# Mitochondrial-processing peptidase subunit beta, putative (PF3D7_0933600) in Plasmodium falciparum

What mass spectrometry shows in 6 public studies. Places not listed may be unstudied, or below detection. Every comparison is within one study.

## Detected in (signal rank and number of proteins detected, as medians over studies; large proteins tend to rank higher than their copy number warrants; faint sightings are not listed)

gametocytes	#240 of 4300 (1 study)
cultured cells	#340 of 3800 (2 studies, 240 to 440)
asexual blood stage (Plasmodium falciparum with Homo sapiens)	#690 of 5900 (1 study)
stage V gametocytes	#440 of 2300 (1 study)
cultured cells (Plasmodium falciparum with Homo sapiens)	#1400 of 2500 (1 study)

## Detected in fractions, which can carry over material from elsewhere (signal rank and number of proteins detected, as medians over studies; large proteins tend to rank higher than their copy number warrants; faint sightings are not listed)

gametocytes, 35-45% sucrose fraction	#23 of 1700 (1 study)
gametocytes, 45-60% sucrose fraction	#33 of 1700 (1 study)
gametocytes, 25-35% sucrose fraction	#130 of 1600 (1 study)